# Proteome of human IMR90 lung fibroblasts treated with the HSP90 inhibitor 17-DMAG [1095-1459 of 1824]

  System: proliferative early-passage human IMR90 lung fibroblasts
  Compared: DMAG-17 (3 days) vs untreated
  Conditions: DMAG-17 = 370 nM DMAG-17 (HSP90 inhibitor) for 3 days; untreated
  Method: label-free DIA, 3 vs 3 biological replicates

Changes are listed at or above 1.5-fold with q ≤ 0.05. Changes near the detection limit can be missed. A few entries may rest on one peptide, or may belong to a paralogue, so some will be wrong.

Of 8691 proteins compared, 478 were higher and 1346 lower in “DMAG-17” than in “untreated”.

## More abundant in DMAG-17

| gene name | fold change | consistent replicates |
| --- | --- | --- |
| ECHDC3 | 1.5× | 3/3 |
| PCDH7 | 1.5× | 3/3 |
| LIFR | 1.5× | 3/3 |
| BIN1 | 1.5× | 3/3 |
| CDCA3 | 1.5× | 3/3 |
| ACADS | 1.5× | 3/3 |
| CCNG1 | 1.5× | 3/3 |
| SH3D19 | 1.5× | 3/3 |
| APOOL | 1.5× | 3/3 |
| NR1H2 | 1.5× | 3/3 |
| CYTH3 | 1.5× | 3/3 |
| ERLEC1 | 1.5× | 3/3 |
| RTL8A | 1.5× | 3/3 |
| CLN3 | 1.5× | 3/3 |
| SON | 1.5× | 3/3 |
| SH3BGRL2 | 1.5× | 3/3 |
| TKTL2 | 1.5× | 3/3 |
| GALM | 1.5× | 3/3 |
| LRIG3 | 1.5× | 3/3 |
| GLMP | 1.5× | 3/3 |
| UNK | 1.5× | 3/3 |
| GPX8 | 1.5× | 3/3 |
| USP47 | 1.5× | 3/3 |
| SLC4A1AP | 1.5× | 3/3 |
| STIP1 | 1.5× | 3/3 |
| TMEM231 | 1.5× | 3/3 |

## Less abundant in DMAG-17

| gene | fold change | consistent replicates |
| --- | --- | --- |
| ANAPC1 | 2.1× | 3/3 |
| UACA | 2× | 3/3 |
| LRP12 | 2× | 3/3 |
| SPG11 | 2× | 3/3 |
| CIZ1 | 2× | 3/3 |
| GEMIN5 | 2× | 3/3 |
| KIF4A | 2× | 3/3 |
| FBXW8 | 2× | 3/3 |
| MTR | 2× | 3/3 |
| LDLR | 2× | 3/3 |
| ERCC2 | 2× | 3/3 |
| PKN2 | 2× | 3/3 |
| SCUBE3 | 2× | 3/3 |
| SYNJ2 | 2× | 3/3 |
| AMIGO2 | 2× | 3/3 |
| SLX9 | 2× | 3/3 |
| RPGRIP1L | 2× | 2/2 |
| IRAK4 | 2× | 3/3 |
| CAPN15 | 2× | 3/3 |
| MAP3K4 | 2× | 3/3 |
| CDK13 | 2× | 3/3 |
| ARHGEF10 | 2× | 3/3 |
| UBA7 | 2× | 3/3 |
| VRK2 | 2× | 3/3 |
| RCC2 | 2× | 3/3 |
| ITPR3 | 2× | 3/3 |
| S1PR3 | 2× | 3/3 |
| LCMT2 | 2× | 3/3 |
| SGK3 | 2× | 2/2 |
| TRDMT1 | 2× | 3/3 |
| CCNT2 | 2× | 3/3 |
| PWP2 | 2× | 3/3 |
| TMEM39B | 2× | 3/3 |
| TUBGCP5 | 2× | 3/3 |
| DHX57 | 2× | 3/3 |
| PIAS3 | 2× | 3/3 |
| ARAP3 | 2× | 3/3 |
| TRPT1 | 2× | 3/3 |
| CUL7 | 2× | 3/3 |
| RIC1 | 2× | 3/3 |
| INO80E | 2× | 3/3 |
| CKS2 | 2× | 3/3 |
| TECPR1 | 2× | 3/3 |
| PPIP5K1 | 2× | 3/3 |
| FBXW2 | 2× | 3/3 |
| RPAP1 | 2× | 3/3 |
| CCNH | 2× | 3/3 |
| UTP14A | 2× | 3/3 |
| PWWP3A | 2× | 3/3 |
| NAB2 | 2× | 3/3 |
| METTL25B | 2× | 2/2 |
| DDX52 | 2× | 3/3 |
| PLD1 | 2× | 3/3 |
| MNAT1 | 2× | 3/3 |
| DIP2A | 2× | 3/3 |
| PINX1 | 2× | 3/3 |
| RNF213 | 2× | 3/3 |
| C1orf159 | 2× | 3/3 |
| MSH2 | 2× | 3/3 |
| TTF2 | 2× | 3/3 |
| DHX33 | 2× | 3/3 |
| ANAPC2 | 2× | 3/3 |
| PI4KA | 2× | 3/3 |
| ABCC3 | 2× | 3/3 |
| BLTP3B | 1.9× | 3/3 |
| UTP11 | 1.9× | 3/3 |
| CHAF1A | 1.9× | 3/3 |
| BUB1 | 1.9× | 3/3 |
| TRMT61A | 1.9× | 3/3 |
| KCNMA1 | 1.9× | 3/3 |
| XPC | 1.9× | 3/3 |
| IBTK | 1.9× | 3/3 |
| PI4K2B | 1.9× | 3/3 |
| CDCA2 | 1.9× | 3/3 |
| RAD18 | 1.9× | 3/3 |
| PRKD2 | 1.9× | 3/3 |
| STK11 | 1.9× | 3/3 |
| LRRC8C | 1.9× | 3/3 |
| MLH1 | 1.9× | 3/3 |
| ERCC4 | 1.9× | 3/3 |
| CCN2 | 1.9× | 3/3 |
| IFRD1 | 1.9× | 3/3 |
| HTT | 1.9× | 3/3 |
| ANAPC4 | 1.9× | 3/3 |
| BMP10 | 1.9× | 2/2 |
| ATG2A | 1.9× | 3/3 |
| COL1A1 | 1.9× | 3/3 |
| IKBKG | 1.9× | 3/3 |
| DHX32 | 1.9× | 3/3 |
| FRMD5 | 1.9× | 2/2 |
| WDR46 | 1.9× | 3/3 |
| RNF115 | 1.9× | 3/3 |
| TENT4A | 1.9× | 3/3 |
| CIT | 1.9× | 3/3 |
| VPS13A | 1.9× | 3/3 |
| PTPN13 | 1.9× | 3/3 |
| ANAPC7 | 1.9× | 3/3 |
| POC1A | 1.9× | 3/3 |
| PHAF1 | 1.9× | 3/3 |
| TAF1C | 1.9× | 2/2 |
| MAP3K2 | 1.9× | 3/3 |
| PLEKHM2 | 1.9× | 3/3 |
| WDR35 | 1.9× | 3/3 |
| DOCK7 | 1.9× | 3/3 |
| OIP5 | 1.9× | 3/3 |
| CENPH | 1.9× | 3/3 |
| MYH14 | 1.9× | 3/3 |
| NOL11 | 1.9× | 3/3 |
| FOXP4 | 1.9× | 3/3 |
| ANTXR2 | 1.9× | 3/3 |
| RBL1 | 1.9× | 3/3 |
| ADAM12 | 1.9× | 3/3 |
| DGCR8 | 1.9× | 3/3 |
| MYCBP2 | 1.9× | 3/3 |
| ASNSD1 | 1.9× | 3/3 |
| AKAP1 | 1.9× | 3/3 |
| INTS14 | 1.9× | 3/3 |
| YAF2 | 1.9× | 3/3 |
| CENPU | 1.9× | 3/3 |
| AP5Z1 | 1.9× | 3/3 |
| PAN2 | 1.9× | 3/3 |
| ATF6B | 1.9× | 3/3 |
| TBL3 | 1.9× | 3/3 |
| PIK3CD | 1.9× | 3/3 |
| DIP2C | 1.9× | 3/3 |
| LRRC57 | 1.9× | 3/3 |
| TMEM131L | 1.9× | 3/3 |
| CCNK | 1.9× | 3/3 |
| CAPN5 | 1.9× | 3/3 |
| OGFOD1 | 1.9× | 3/3 |
| RETSAT | 1.9× | 3/3 |
| EML3 | 1.9× | 3/3 |
| TAOK3 | 1.9× | 3/3 |
| INTS8 | 1.9× | 3/3 |
| LRCH1 | 1.9× | 3/3 |
| NUFIP1 | 1.9× | 3/3 |
| NEK3 | 1.9× | 3/3 |
| HEATR1 | 1.9× | 3/3 |
| IKBKE | 1.9× | 2/2 |
| PPWD1 | 1.9× | 3/3 |
| BCDIN3D | 1.9× | 2/2 |
| KIF22 | 1.9× | 3/3 |
| INTS13 | 1.9× | 3/3 |
| ZNF277 | 1.9× | 3/3 |
| BYSL | 1.9× | 3/3 |
| WDR3 | 1.9× | 3/3 |
| FRMD6 | 1.9× | 3/3 |
| ACACA | 1.9× | 3/3 |
| SNX18 | 1.9× | 3/3 |
| CDK9 | 1.9× | 3/3 |
| ITGA11 | 1.9× | 3/3 |
| PLAA | 1.9× | 3/3 |
| PGGHG | 1.9× | 3/3 |
| CDAN1 | 1.9× | 3/3 |
| WDR45 | 1.9× | 3/3 |
| SPON2 | 1.9× | 2/2 |
| MTHFR | 1.9× | 3/3 |
| ELP3 | 1.9× | 3/3 |
| SSBP4 | 1.9× | 3/3 |
| VPS13D | 1.9× | 3/3 |
| MAP2K3 | 1.9× | 3/3 |
| MEX3B | 1.9× | 3/3 |
| WDR36 | 1.9× | 3/3 |
| ORC5 | 1.9× | 3/3 |
| ENGASE | 1.9× | 3/3 |
| PDGFRB | 1.9× | 3/3 |
| SMG9 | 1.9× | 3/3 |
| PPAT | 1.9× | 3/3 |
| PSME4 | 1.9× | 3/3 |
| TANGO6 | 1.9× | 3/3 |
| COL16A1 | 1.9× | 3/3 |
| METTL14 | 1.9× | 3/3 |
| FASN | 1.9× | 3/3 |
| ACD | 1.9× | 3/3 |
| TRAF4 | 1.9× | 3/3 |
| SIRT6 | 1.9× | 3/3 |
| OSBPL6 | 1.9× | 3/3 |
| GYG1 | 1.9× | 3/3 |
| PRADC1 | 1.9× | 3/3 |
| ORC2 | 1.9× | 3/3 |
| ELP2 | 1.9× | 3/3 |
| INTS10 | 1.9× | 3/3 |
| DUS1L | 1.9× | 3/3 |
| DIDO1 | 1.9× | 3/3 |
| PRKD1 | 1.9× | 3/3 |
| WDSUB1 | 1.9× | 3/3 |
| ORC3 | 1.8× | 3/3 |
| SBF1 | 1.8× | 3/3 |
| RPS19BP1 | 1.8× | 3/3 |
| KNTC1 | 1.8× | 3/3 |
| RCCD1 | 1.8× | 3/3 |
| MYO1B | 1.8× | 3/3 |
| SNRNP48 | 1.8× | 3/3 |
| FCF1 | 1.8× | 3/3 |
| FBXL18 | 1.8× | 3/3 |
| JMJD4 | 1.8× | 2/2 |
| E4F1 | 1.8× | 3/3 |
| CUL4A | 1.8× | 3/3 |
| RBPJ | 1.8× | 3/3 |
| AMZ2 | 1.8× | 3/3 |
| CC2D2A | 1.8× | 2/2 |
| INTS5 | 1.8× | 3/3 |
| TTC26 | 1.8× | 3/3 |
| FKBP5 | 1.8× | 3/3 |
| F8A3 | 1.8× | 3/3 |
| OSMR | 1.8× | 3/3 |
| RPS6KB1 | 1.8× | 3/3 |
| CCNA2 | 1.8× | 3/3 |
| OBSL1 | 1.8× | 3/3 |
| CEP55 | 1.8× | 3/3 |
| SLC27A3 | 1.8× | 3/3 |
| ELL2 | 1.8× | 3/3 |
| TRIM21 | 1.8× | 3/3 |
| REXO1 | 1.8× | 3/3 |
| TTC21B | 1.8× | 3/3 |
| SNUPN | 1.8× | 3/3 |
| FSTL3 | 1.8× | 3/3 |
| LRSAM1 | 1.8× | 3/3 |
| UBR1 | 1.8× | 3/3 |
| SLC7A14 | 1.8× | 3/3 |
| ASB1 | 1.8× | 3/3 |
| SKA3 | 1.8× | 3/3 |
| PDCD2L | 1.8× | 3/3 |
| TADA2B | 1.8× | 3/3 |
| SAMD1 | 1.8× | 3/3 |
| TBC1D2B | 1.8× | 3/3 |
| CNTLN | 1.8× | 3/3 |
| PARP2 | 1.8× | 3/3 |
| ELP1 | 1.8× | 3/3 |
| DMWD | 1.8× | 3/3 |
| VPS13C | 1.8× | 3/3 |
| SCARF2 | 1.8× | 3/3 |
| EPM2AIP1 | 1.8× | 3/3 |
| TUBGCP6 | 1.8× | 3/3 |
| NPRL3 | 1.8× | 3/3 |
| ZCCHC4 | 1.8× | 3/3 |
| RSBN1 | 1.8× | 3/3 |
| LAMB2 | 1.8× | 3/3 |
| DTWD1 | 1.8× | 3/3 |
| TRPM4 | 1.8× | 3/3 |
| NABP1 | 1.8× | 3/3 |
| GSTCD | 1.8× | 3/3 |
| CRYBG3 | 1.8× | 3/3 |
| MYO1E | 1.8× | 3/3 |
| MOV10 | 1.8× | 3/3 |
| UTP20 | 1.8× | 3/3 |
| CPSF2 | 1.8× | 3/3 |
| SMC6 | 1.8× | 3/3 |
| RASA3 | 1.8× | 3/3 |
| VPS8 | 1.8× | 3/3 |
| FBXW11 | 1.8× | 3/3 |
| TRAF1 | 1.8× | 3/3 |
| UTP15 | 1.8× | 3/3 |
| WDFY1 | 1.8× | 3/3 |
| SKA2 | 1.8× | 3/3 |
| IFT57 | 1.8× | 3/3 |
| MED12 | 1.8× | 3/3 |
| LRRC20 | 1.8× | 3/3 |
| ASF1B | 1.8× | 3/3 |
| TARS3 | 1.8× | 3/3 |
| CCNC | 1.8× | 3/3 |
| HELB | 1.8× | 2/2 |
| CWF19L1 | 1.8× | 3/3 |
| SH3BP4 | 1.8× | 3/3 |
| CTAG2 | 1.8× | 3/3 |
| PCF11 | 1.8× | 3/3 |
| NRIP1 | 1.8× | 3/3 |
| CCDC92 | 1.8× | 3/3 |
| CLDN11 | 1.8× | 3/3 |
| IRF2BP2 | 1.8× | 3/3 |
| ICE1 | 1.8× | 3/3 |
| LRBA | 1.8× | 3/3 |
| ZFYVE26 | 1.8× | 3/3 |
| CDC42BPA | 1.8× | 3/3 |
| CASP2 | 1.8× | 3/3 |
| HAUS7 | 1.8× | 3/3 |
| PRKCI | 1.8× | 3/3 |
| FAR1 | 1.8× | 3/3 |
| MRNIP | 1.8× | 3/3 |
| ZNG1B | 1.8× | 3/3 |
| PHETA1 | 1.8× | 3/3 |
| TRAF7 | 1.8× | 3/3 |
| URB2 | 1.8× | 3/3 |
| TEP1 | 1.8× | 3/3 |
| DGKE | 1.8× | 3/3 |
| GREM2 | 1.8× | 3/3 |
| APAF1 | 1.8× | 3/3 |
| MLPH | 1.8× | 3/3 |
| ROCK2 | 1.8× | 3/3 |
| MROH1 | 1.8× | 3/3 |
| CCND3 | 1.7× | 3/3 |
| CENPN | 1.7× | 3/3 |
| PPIP5K2 | 1.7× | 3/3 |
| PTK2 | 1.7× | 3/3 |
| ARMC6 | 1.7× | 3/3 |
| CORO2B | 1.7× | 3/3 |
| NUP188 | 1.7× | 3/3 |
| ZMYND19 | 1.7× | 3/3 |
| LTBP2 | 1.7× | 3/3 |
| ZEB1 | 1.7× | 3/3 |
| PNPLA6 | 1.7× | 3/3 |
| PITPNM2 | 1.7× | 3/3 |
| MLKL | 1.7× | 3/3 |
| XPA | 1.7× | 3/3 |
| SAMD4A | 1.7× | 3/3 |
| TRMT6 | 1.7× | 3/3 |
| ZYG11B | 1.7× | 3/3 |
| MYO9B | 1.7× | 3/3 |
| MKLN1 | 1.7× | 3/3 |
| SLC43A3 | 1.7× | 3/3 |
| RICTOR | 1.7× | 3/3 |
| TUT4 | 1.7× | 3/3 |
| ATG2B | 1.7× | 3/3 |
| JADE2 | 1.7× | 3/3 |
| GSK3B | 1.7× | 3/3 |
| DDX49 | 1.7× | 3/3 |
| SYTL4 | 1.7× | 3/3 |
| CDC7 | 1.7× | 2/2 |
| DDX51 | 1.7× | 3/3 |
| CDK17 | 1.7× | 3/3 |
| FOSL2 | 1.7× | 3/3 |
| STXBP5 | 1.7× | 3/3 |
| HEATR5A | 1.7× | 3/3 |
| STK38 | 1.7× | 3/3 |
| DNTTIP2 | 1.7× | 3/3 |
| CEP85 | 1.7× | 3/3 |
| TBL2 | 1.7× | 3/3 |
| ADAL | 1.7× | 3/3 |
| KANK1 | 1.7× | 3/3 |
| ZNF555 | 1.7× | 2/2 |
| INTS2 | 1.7× | 3/3 |
| APBB1 | 1.7× | 3/3 |
| SZT2 | 1.7× | 3/3 |
| TGFB1 | 1.7× | 3/3 |
| GPR137 | 1.7× | 2/2 |
| DIP2B | 1.7× | 3/3 |
| CCHCR1 | 1.7× | 2/2 |
| MAPKAP1 | 1.7× | 3/3 |
| TWNK | 1.7× | 3/3 |